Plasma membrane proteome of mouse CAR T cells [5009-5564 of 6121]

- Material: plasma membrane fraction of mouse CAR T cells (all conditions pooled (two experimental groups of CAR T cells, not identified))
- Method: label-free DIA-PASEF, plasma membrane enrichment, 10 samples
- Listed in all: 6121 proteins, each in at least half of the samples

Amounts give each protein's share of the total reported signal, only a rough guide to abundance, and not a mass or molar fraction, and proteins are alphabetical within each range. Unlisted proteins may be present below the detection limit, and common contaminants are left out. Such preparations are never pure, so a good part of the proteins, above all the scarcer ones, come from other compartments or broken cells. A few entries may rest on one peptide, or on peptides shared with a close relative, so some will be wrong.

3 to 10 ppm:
Aarsd1: annotated in: cytoplasm; Abcb9: annotated in: lysosome; Abcd4: annotated in: endoplasmic reticulum and lysosome; Abitram: annotated in: nucleus and cell projection; Abtb2; Acp5: annotated in: lysosome; Actr5: annotated in: nucleus; Adap2: annotated in: cytoplasm and cell membrane; Adnp: annotated in: nucleus and chromosome; Afdn: annotated in: cell junction and adherens junction; Agap3: annotated in: cytoplasm; Akap9: annotated in: Golgi and cytoplasm; Alad: annotated in: cytoplasm and cytosol; Aldh1l2: annotated in: mitochondrion; Aldh6a1: annotated in: mitochondrion; Ambra1: annotated in: endoplasmic reticulum and cytoplasm; Ankmy2: annotated in: cell projection and cilium; Ankrd40; Ankzf1: annotated in: cytoplasm; Antxr1: annotated in: cell membrane and cell projection; Ap4s1: annotated in: Golgi; Apeh: annotated in: cytoplasm; Apex1: annotated in: nucleus and nucleolus; Apip: annotated in: cytoplasm; Aplp2: annotated in: cell membrane and nucleus; Arfgef3: annotated in: cytoplasmic vesicle and secretory vesicle; Arfip2: annotated in: Golgi; Arhgef18: annotated in: cytoplasm and cytoskeleton; Ark2n: annotated in: nucleus; Arl13b: annotated in: cell projection and cilium membrane.
Arl6ip6: annotated in: nucleus; Armc5: annotated in: nucleus and chromosome; Armc8: annotated in: nucleus and cytoplasm; Arrb1: annotated in: cytoplasm and nucleus; Asb3: annotated in: cytoplasm; Ash2l: annotated in: nucleus; Asph: annotated in: endoplasmic reticulum and sarcoplasmic reticulum membrane; Aspm: annotated in: cytoplasm and cytoskeleton; Atad5: annotated in: nucleus; Atg2a: annotated in: preautophagosomal structure membrane and lipid droplet; Atpsckmt: annotated in: mitochondrion; Atr: annotated in: nucleus and chromosome; Atxn2: annotated in: cytoplasm; Axl: annotated in: cell membrane; B3galnt2: annotated in: Golgi and endoplasmic reticulum; B3galt6: annotated in: Golgi; B3GNT2: annotated in: Golgi; B4galnt4: annotated in: Golgi; Babam1: annotated in: cytoplasm and nucleus; Baz1a: annotated in: nucleus; Bcas2: annotated in: nucleus and nucleolus; Bcl11b: annotated in: nucleus; Bcl3: annotated in: nucleus and cytoplasm; Becn1: annotated in: cytoplasm and Golgi; Bltp1: annotated in: cell membrane and endoplasmic reticulum; Bnip3l: annotated in: nucleus and endoplasmic reticulum; Brf1: annotated in: nucleus; Brip1: annotated in: nucleus and cytoplasm; Btrc: annotated in: cytoplasm and nucleus; Bub1: annotated in: nucleus and chromosome.
Cacul1; Carnmt1: annotated in: cytoplasm and cytosol; Castor2: annotated in: cytoplasm and cytosol; Cbll1: annotated in: nucleus and nucleoplasm; Ccdc86: annotated in: nucleus and chromosome; Ccn3: annotated in: secreted and cytoplasm; Cd14: annotated in: cell membrane and secreted; Cdc42se2: annotated in: cytoplasm and cytoskeleton; Cdca8: annotated in: nucleus and nucleolus; Cdk5rap2: annotated in: cytoplasm and cytoskeleton; Cdkn1a: annotated in: cytoplasm and nucleus; Cdkn2aip: annotated in: nucleus and nucleoplasm; Cep43: annotated in: cytoplasm and cytoskeleton; Cep83: annotated in: cytoplasm and cytoskeleton; Cep85: annotated in: cytoplasm and cytoskeleton; Cetn3: annotated in: cytoplasm and cytoskeleton; Ckap2: annotated in: cytoplasm and cytoskeleton; Ckmt1: annotated in: mitochondrion; Clcn4: annotated in: early endosome membrane and late endosome membrane; Clk3: annotated in: nucleus and cytoplasm; Cmss1; Cnot3: annotated in: nucleus and cytoplasm; Cobll1; Comp: annotated in: secreted and extracellular space; Cops6: annotated in: cytoplasm and nucleus; Cops7b: annotated in: cytoplasm and nucleus; Coq8a: annotated in: mitochondrion; Cox11: annotated in: mitochondrion; Cox19: annotated in: cytoplasm and cytosol; Crbn: annotated in: cytoplasm and nucleus.
Crip2; Crls1: annotated in: mitochondrion; Crnkl1: annotated in: nucleus; Cst3: annotated in: secreted; Ctu1: annotated in: cytoplasm; Cxcr4: annotated in: cell membrane and cell junction; Cyp2s1: annotated in: endoplasmic reticulum and microsome membrane; Czib; Dalrd3; Dapk2: annotated in: cytoplasm and cytoplasmic vesicle; Dcp2: annotated in: cytoplasm and p-body; Dctn6: annotated in: cytoplasm and cytoskeleton; Ddx51: annotated in: nucleus and nucleolus; Ddx52: annotated in: nucleus and nucleolus; Dennd3: annotated in: cytoplasm; Dera: annotated in: cytoplasm and cytoplasmic granule; Derpc: annotated in: nucleus; Dgkd: annotated in: cell membrane and membrane; Dhx8: annotated in: nucleus; Dmac2: annotated in: mitochondrion; Dnah2: annotated in: cytoplasm and cytoskeleton; Dock5: annotated in: cytoplasm and cell membrane; Dohh; Dolk: annotated in: endoplasmic reticulum; Dop1a: annotated in: Golgi; Dpcd; Dpf2: annotated in: nucleus and cytoplasm; Dph1: annotated in: nucleus and cytoplasm; Dph6; Dpy30: annotated in: nucleus and Golgi.
Dvl3: annotated in: cytoplasm; Edrf1: annotated in: nucleus; Eef1e1: annotated in: cytoplasm and nucleus; Efcab14; Efnb1: annotated in: cell membrane and membrane raft; Egln1: annotated in: cytoplasm and nucleus; Eif2ak4: annotated in: cytoplasm; Ell: annotated in: nucleus and cajal body; Eloa: annotated in: nucleus; Engase: annotated in: cytoplasm and cytosol; Ep300: annotated in: cytoplasm and nucleus; Ephb6: annotated in: cell membrane and secreted; Ercc1: annotated in: nucleus; Eri3; Eurl; Exosc2: annotated in: cytoplasm and nucleus; Exosc4: annotated in: cytoplasm and nucleus; Exosc6: annotated in: cytoplasm and nucleus; Eya3: annotated in: cytoplasm and nucleus; Ezh2: annotated in: nucleus and chromosome; Fahd1: annotated in: mitochondrion and cytoplasm; Fam118b: annotated in: nucleus and cajal body; Fam120b: annotated in: nucleus; Fam169b; Fam241a: annotated in: membrane; Fbp2: annotated in: cell junction and cytoplasm; Fbxo38: annotated in: cytoplasm and cytosol; Fbxo46; Fbxw11: annotated in: cytoplasm and nucleus; Fcsk.
Fem1aa: annotated in: mitochondrion and cytoplasm; Fez2; Fhl2: annotated in: cytoplasm and nucleus; Fitm2: annotated in: endoplasmic reticulum; Flcn: annotated in: lysosome and cytoplasm; Fli1: annotated in: nucleus; Fmod: annotated in: secreted and extracellular space; Fosl2: annotated in: nucleus; Foxred2: annotated in: endoplasmic reticulum; Fundc1: annotated in: mitochondrion; Fut8: annotated in: Golgi; Fxyd6: annotated in: cell membrane; Fyco1: annotated in: cytoplasmic vesicle and autophagosome; Gaa: annotated in: lysosome; Gale; Galnt4: annotated in: Golgi; Gbp3: annotated in: cytoplasm and perinuclear region; Gcnt2: annotated in: Golgi; Gemin2: annotated in: nucleus and gem; Gemin6: annotated in: nucleus and nucleoplasm; Gfus; Gga3: annotated in: Golgi and endosome membrane; Ggnbp2: annotated in: cytoplasmic vesicle; Gigyf1; Gins1: annotated in: nucleus and chromosome; Gins3: annotated in: nucleus and chromosome; Gls2: annotated in: mitochondrion; Gnb4; Gnl1; Gnptab: annotated in: Golgi.
Gon4l: annotated in: nucleus; Gpatch4; Gpr89: annotated in: Golgi; Gpsm2: annotated in: cytoplasm and cell cortex; Gramd2b; Gse1; Gsk3a; Gstcd: annotated in: cytoplasm; Gtf2e2: annotated in: nucleus; Gtpbp2; Guf1: annotated in: mitochondrion; H2bc14: annotated in: nucleus and chromosome; Hagh: annotated in: mitochondrion and cytoplasm; Haus3: annotated in: cytoplasm and cytoskeleton; Haus8: annotated in: cytoplasm and cytoskeleton; Hcst: annotated in: membrane; Hemk1: annotated in: mitochondrion; Hexim1: annotated in: nucleus and cytoplasm; Hid1: annotated in: cytoplasm and Golgi; Hikeshi: annotated in: cytoplasm and cytosol; Hjurp: annotated in: nucleus and nucleolus; Hltf: annotated in: cytoplasm and nucleus; Hmces: annotated in: chromosome; Hmgn2: annotated in: nucleus and cytoplasm; Hmmr: annotated in: cell surface and cytoplasm; Hpca: annotated in: cytoplasm and cytosol; Hps6: annotated in: microsome membrane and cytoplasm; Hs2st1: annotated in: Golgi; Hycc2: annotated in: cytoplasm and cytosol; Ifi203: annotated in: nucleus.
Ifih1: annotated in: cytoplasm and nucleus; Ifrd2; Igflr1: annotated in: cell membrane; Impact: annotated in: cytoplasm; Ints10: annotated in: nucleus; Ints12: annotated in: nucleus; Iqsec1: annotated in: cytoplasm and nucleus; Ireb2: annotated in: cytoplasm; Isg15: annotated in: cytoplasm and secreted; Itih5: annotated in: secreted; Itprip: annotated in: cell membrane and nucleus; Jarid2: annotated in: nucleus; Jpt1: annotated in: nucleus and cytoplasm; Kat7: annotated in: nucleus and chromosome; Katna1: annotated in: cytoplasm and midbody; Kctd10: annotated in: nucleus; Kctd5: annotated in: cytoplasm and cytosol; Kif18b: annotated in: nucleus and cytoplasm; Kif1c: annotated in: cytoplasm and cytoskeleton; Kif20a: annotated in: Golgi and cytoplasm; Kif23: annotated in: nucleus and cytoplasm; Kifbp: annotated in: cytoplasm and cytoskeleton; Klc4: annotated in: cytoplasm and cytoskeleton; Krtcap3: annotated in: membrane; Kxd1: annotated in: lysosome; Letmd1: annotated in: mitochondrion and nucleus; Lpl: annotated in: cell membrane and secreted; Lrrc14: annotated in: cytoplasm; Lsm8: annotated in: nucleus; Ly6g5b: annotated in: secreted.
Lyn: annotated in: cell membrane and nucleus; Lztr1: annotated in: endomembrane system and recycling endosome; Mak16: annotated in: nucleus and nucleolus; Man1a2: annotated in: Golgi; Man2a2: annotated in: Golgi; Manea: annotated in: Golgi; Mcm10: annotated in: nucleus; Med12: annotated in: nucleus; Med23: annotated in: nucleus; Mef2d: annotated in: nucleus; Mettl21A: annotated in: cytoplasm; Mettl23: annotated in: nucleus and cytoplasm; Mettl26; Mfap3: annotated in: cell membrane; Mgat4a: annotated in: Golgi and secreted; Micu1: annotated in: mitochondrion; Mien1: annotated in: cytoplasm and cytosol; Mkln1: annotated in: cytoplasm and cytosol; Mkrn2: annotated in: cytoplasm and nucleus; Mlh1: annotated in: nucleus and chromosome; Mlst8: annotated in: lysosome and cytoplasm; Mmadhc: annotated in: cytoplasm and mitochondrion; Mms22l: annotated in: nucleus and chromosome; Mnat1: annotated in: nucleus; Mob2: annotated in: nucleus and cytoplasm; Mphosph8: annotated in: nucleus and chromosome; Mpp2: annotated in: cell projection and dendrite; Mpzl1: annotated in: membrane; Mr1: annotated in: cell membrane and endoplasmic reticulum; Mrm3: annotated in: mitochondrion.
Mrpl30: annotated in: mitochondrion; mt-Nd2: annotated in: mitochondrion; Mta1: annotated in: nucleus and cytoplasm; Mtbp; Mterf3: annotated in: mitochondrion; Mterf4: annotated in: mitochondrion; Mtfmt: annotated in: mitochondrion; Mtmr14: annotated in: cytoplasm; Mtr: annotated in: cytoplasm; Mtres1: annotated in: mitochondrion; Mtrf1: annotated in: mitochondrion; Mtss1: annotated in: cytoplasm and cytoskeleton; Mvd: annotated in: cytoplasm; Myo6: annotated in: Golgi and nucleus; Mzb1: annotated in: endoplasmic reticulum and secreted; Naga: annotated in: lysosome; Napepld: annotated in: Golgi and early endosome membrane; Nbn: annotated in: nucleus and chromosome; Ncam1: annotated in: cell membrane; Ncoa2: annotated in: nucleus; Ncoa5: annotated in: nucleus; Ndufs6: annotated in: mitochondrion; Nf1: annotated in: nucleus and nucleolus; Nfyc: annotated in: nucleus; Ngdn: annotated in: nucleus and nucleolus; Ngrn: annotated in: nucleus and secreted; Nhlrc2: annotated in: cytoplasm and cytosol; Nin: annotated in: cytoplasm and cytoskeleton; Nipbl: annotated in: nucleus and chromosome; Nlrc3: annotated in: cytoplasm.
Nlrc5: annotated in: cytoplasm; Nmnat3: annotated in: mitochondrion; Noc3l: annotated in: nucleus and nucleolus; Nom1: annotated in: nucleus and nucleolus; Nop16: annotated in: nucleus and nucleolus; Nr2c2ap: annotated in: nucleus; Nrcam: annotated in: cell membrane and cell projection; Nsmaf; Ntan1: annotated in: cytoplasm; Nubpl: annotated in: mitochondrion; Nucks1: annotated in: nucleus and chromosome; Nudcd3; Nudt16: annotated in: nucleus and nucleolus; Nuf2: annotated in: nucleus and chromosome; Nusap1: annotated in: cytoplasm and nucleus; Oma1: annotated in: mitochondrion; Orc3: annotated in: nucleus and chromosome; Osbpl2: annotated in: cytoplasm and cytosol; Ostm1: annotated in: lysosome; Otud7b: annotated in: cytoplasm and nucleus; P2ry13: annotated in: cell membrane; P4htm: annotated in: endoplasmic reticulum; Pan2: annotated in: cytoplasm and p-body; Papolg: annotated in: nucleus; Parp12: annotated in: nucleus and Golgi; Parp4: annotated in: cytoplasm and nucleus; Pask: annotated in: cytoplasm and nucleus; Paxip1: annotated in: nucleus and chromosome; Pcdha4/Pcdhga4: annotated in: cell membrane; Pdcd1lg2: annotated in: cell membrane.
Peli1: annotated in: chromosome; Penk: annotated in: cytoplasmic vesicle and secretory vesicle; Pex1: annotated in: cytoplasm and cytosol; Pex16: annotated in: peroxisome; Pex6: annotated in: cytoplasm and cytosol; Pfdn5: annotated in: nucleus; Phactr4: annotated in: cytoplasm and cell projection; Phf6: annotated in: nucleus and nucleolus; Phka2: annotated in: cell membrane; Phlda3: annotated in: cytoplasm and membrane; Phlpp2: annotated in: cytoplasm and membrane; Pi4kb: annotated in: endomembrane system and mitochondrion; Pias1: annotated in: nucleus and pml body; Pigo: annotated in: endoplasmic reticulum; Pigx: annotated in: endoplasmic reticulum; Pim1: annotated in: cytoplasm and nucleus; Pitpnc1: annotated in: cytoplasm and nucleus; Pkhd1l1: annotated in: membrane and cell projection; Plrg1: annotated in: nucleus; Pmm1: annotated in: cytoplasm; Pms2: annotated in: nucleus; Pnpla6: annotated in: endoplasmic reticulum; Polg: annotated in: mitochondrion; Polr2e: annotated in: nucleus and nucleolus; Polr2h: annotated in: nucleus and nucleolus; Polr2m: annotated in: nucleus; Polr3b: annotated in: nucleus and cytoplasm; Pomgnt1: annotated in: Golgi; Ppm1k: annotated in: mitochondrion; Ppp1r12c: annotated in: cytoplasm and cytoskeleton.
Ppp1r35: annotated in: cytoplasm and cytoskeleton; Prepl: annotated in: cytoplasm and cytosol; Pros1: annotated in: secreted; Prune1: annotated in: cytoplasm and nucleus; Prxl2b: annotated in: cytoplasm and cytosol; Psip1: annotated in: nucleus; Psmd10: annotated in: cytoplasm and nucleus; Ptgfrn: annotated in: endoplasmic reticulum and Golgi; Ptpmt1: annotated in: mitochondrion; Uncharacterized protein C3orf38 homolog (Q3TTL0); UPF0488 protein C8orf33 homolog (Q3U6N9); UPF0489 protein C5orf22 homolog (Q8BGC1); Uncharacterized protein C1orf21 homolog (Q8K207); R3hcc1; Rab12: annotated in: recycling endosome membrane and lysosome; Rab32: annotated in: mitochondrion and cytoplasmic vesicle; Rab3a: annotated in: cytoplasm and cytosol; Rabac1: annotated in: cell membrane and cytoplasm; Rabggta; Rad54l: annotated in: nucleus; Rad54l2: annotated in: nucleus; Ramp1: annotated in: cell membrane; Ranbp6: annotated in: cytoplasm and nucleus; Rbbp6: annotated in: nucleus and nucleolus; Rbfa: annotated in: mitochondrion; Rbm26; Rbm34: annotated in: nucleus and nucleolus; Rc3h1: annotated in: cytoplasm and p-body; Rcbtb1: annotated in: nucleus; Rcl1: annotated in: nucleus and nucleolus.
Rdh13: annotated in: mitochondrion; Recql: annotated in: nucleus; Rel: annotated in: nucleus; Relch: annotated in: recycling endosome and Golgi; Reps1: annotated in: membrane and clathrin-coated pit; Rexo4: annotated in: nucleus and nucleolus; Rfk: annotated in: cytoplasm; Rgp1: annotated in: cytoplasm and cytosol; Rgs12: annotated in: nucleus and cytoplasm; Rnaseh2a: annotated in: nucleus; Rnaset2a/Rnaset2b: annotated in: secreted and lysosome; Rnf20: annotated in: nucleus; RO60: annotated in: cytoplasm; Rpap2: annotated in: cytoplasm and nucleus; Rpl7l1; Rpp30: annotated in: nucleus and nucleolus; Rps6ka5: annotated in: nucleus; Rrp7a: annotated in: nucleus and nucleolus; Rrs1: annotated in: nucleus and nucleolus; Rsrc1: annotated in: nucleus and cytoplasm; Rsrc2; S100a13: annotated in: cytoplasm and secreted; S100a16: annotated in: nucleus and nucleolus; Sacs: annotated in: cytoplasm; Sap30bp: annotated in: nucleus; Scin: annotated in: cytoplasm and cytoskeleton; Scyl1: annotated in: cytoplasm and cytoskeleton; Sec14l1: annotated in: cytoplasm and Golgi; Sema6b: annotated in: cell membrane; Senp6: annotated in: nucleus.
Serpina3b: annotated in: secreted; Sf3b5: annotated in: nucleus; Sfr1: annotated in: nucleus; Sh3bp5: annotated in: cytoplasmic vesicle membrane and mitochondrion; Sin3a: annotated in: nucleus and nucleolus; Sin3b: annotated in: nucleus; Ska1: annotated in: cytoplasm and cytoskeleton; Slc19a2: annotated in: cell membrane; Slc1a2: annotated in: cell membrane; Slc25a15: annotated in: mitochondrion; Slc25a19: annotated in: mitochondrion; Slc25a32: annotated in: mitochondrion; Slc25a51: annotated in: mitochondrion; Slc27a1: annotated in: cell membrane and mitochondrion; Slc2a9: annotated in: basolateral cell membrane and apical cell membrane; Slc37a1: annotated in: endoplasmic reticulum; Slc43a1: annotated in: cell membrane and apical cell membrane; Slc45a4: annotated in: membrane; Slc8a2: annotated in: cell membrane and basolateral cell membrane; Sltm: annotated in: nucleus; Slu7: annotated in: nucleus and cytoplasm; Smarcal1: annotated in: nucleus; Smc6: annotated in: nucleus and chromosome; Smg7: annotated in: cytoplasm and nucleus; Smg9; Smim7: annotated in: membrane; Sntb1: annotated in: cell membrane and sarcolemma; Snx15: annotated in: cytoplasm and membrane; Snx20: annotated in: early endosome membrane and cell membrane; Snx25: annotated in: endosome membrane.
Snx4: annotated in: early endosome and early endosome membrane; Spart: annotated in: cytoplasm and midbody; Spast: annotated in: membrane and endoplasmic reticulum; Spg11: annotated in: cytoplasm and cytosol; Srebf2: annotated in: endoplasmic reticulum and Golgi; Srek1: annotated in: nucleus; St6gal1: annotated in: Golgi and secreted; St6galnac4: annotated in: Golgi; Stap1: annotated in: nucleus and cytoplasm; Stau1: annotated in: cytoplasm and rough endoplasmic reticulum; Stil: annotated in: cytoplasm and cytosol; Strada: annotated in: nucleus and cytoplasm; Strbp: annotated in: cytoplasm and cytoskeleton; Synrg: annotated in: cytoplasm and cytosol; Tab2: annotated in: membrane and endosome membrane; Taf5l: annotated in: nucleus; Tbc1d17: annotated in: cytoplasmic vesicle and autophagosome; Tbc1d31: annotated in: cytoplasm and cytoskeleton; Tbc1d8b: annotated in: cytoplasm and cytosol; Tent2: annotated in: cytoplasm and nucleus; Tesc: annotated in: nucleus and cytoplasm; Thoc1: annotated in: nucleus and nucleoplasm; Timm10b: annotated in: mitochondrion; Timp2: annotated in: secreted; Tjap1: annotated in: Golgi and cell junction; Tk2: annotated in: mitochondrion; Tlr1: annotated in: cell membrane and cytoplasmic vesicle; Tmbim6: annotated in: endoplasmic reticulum; Tmco6: annotated in: membrane; Tmem126b: annotated in: mitochondrion.
Tmem129: annotated in: endoplasmic reticulum; Tmem185b: annotated in: membrane; Tmem205: annotated in: membrane; Tmem237: annotated in: membrane and cell projection; Tmem245: annotated in: membrane; Tmem35b: annotated in: membrane; Tmem40: annotated in: membrane; Tmem50a: annotated in: membrane; Tmem59: annotated in: late endosome membrane and lysosome; Tnfaip8: annotated in: cytoplasm; Tnfsf10: annotated in: cell membrane and secreted; Tnrc6b: annotated in: cytoplasm and p-body; Tom1l2; Tp53bp1: annotated in: nucleus and chromosome; Tpcn2: annotated in: late endosome membrane and lysosome; Traf6: annotated in: cytoplasm and cell cortex; Traf7: annotated in: cytoplasmic vesicle and cytoplasm; Trafd1; Trappc10: annotated in: Golgi; Trappc2: annotated in: cytoplasm and perinuclear region; Trappc2l: annotated in: cytoplasm and perinuclear region; Trim16: annotated in: cytoplasm; Trim59: annotated in: endoplasmic reticulum; Triobp: annotated in: nucleus and cytoplasm; Trub2: annotated in: mitochondrion; Tspan2: annotated in: membrane; Ttc7b: annotated in: cytoplasm and cytosol; Ttf1: annotated in: nucleus and nucleolus; Ttf2: annotated in: cytoplasm and nucleus; Tubgcp2: annotated in: cytoplasm and cytoskeleton.
Tubgcp3: annotated in: cytoplasm and cytoskeleton; Txndc17: annotated in: cytoplasm; Tysnd1: annotated in: peroxisome; Ubash3b: annotated in: cytoplasm and nucleus; Ube3b: annotated in: postsynaptic density; Unc5a: annotated in: cell membrane and membrane raft; Upp1; Usp1: annotated in: nucleus; Usp33: annotated in: cytoplasm and perinuclear region; Usp40; Usp46/Usp12: annotated in: cytoplasm; Usp48: annotated in: cytoplasm and nucleus; Utp20: annotated in: nucleus and nucleolus; Vamp5: annotated in: cell membrane and endomembrane system; Vipas39: annotated in: cytoplasm and cytoplasmic vesicle; Vldlr: annotated in: membrane and clathrin-coated pit; Vps13b: annotated in: recycling endosome membrane and cytoplasmic vesicle; Vps33b: annotated in: late endosome membrane and lysosome; Vps41: annotated in: endosome membrane and late endosome membrane; Washc2: annotated in: early endosome membrane and cell membrane; Wdr41: annotated in: cytoplasm; Wdr46: annotated in: nucleus and nucleolus; Wdr48: annotated in: nucleus and cytoplasm; Wdr5: annotated in: nucleus; Wdr62: annotated in: nucleus and cytoplasm; Wdr74: annotated in: nucleus and nucleolus; Wdr76; Wdr82: annotated in: nucleus and chromosome; Wdr83os: annotated in: endoplasmic reticulum; Wrap73: annotated in: cytoplasm and cytoskeleton.
Wrn: annotated in: nucleus and nucleolus; Wwox: annotated in: cytoplasm and nucleus; Xiap: annotated in: cytoplasm and nucleus; Xk: annotated in: endoplasmic reticulum; Xylt2: annotated in: Golgi and secreted; Ybx3: annotated in: cytoplasm and nucleus; Yes1: annotated in: cell membrane and cytoplasm; Yif1a: annotated in: endoplasmic reticulum and Golgi; Yju2: annotated in: nucleus; Zbp1: annotated in: cytoplasm and nucleus; Zer1; Zgpat: annotated in: nucleus; Znf326: annotated in: nucleus; Znf598: annotated in: cytoplasm and cytosol; Znf654: annotated in: nucleus; Zpr1: annotated in: nucleus and cytoplasm.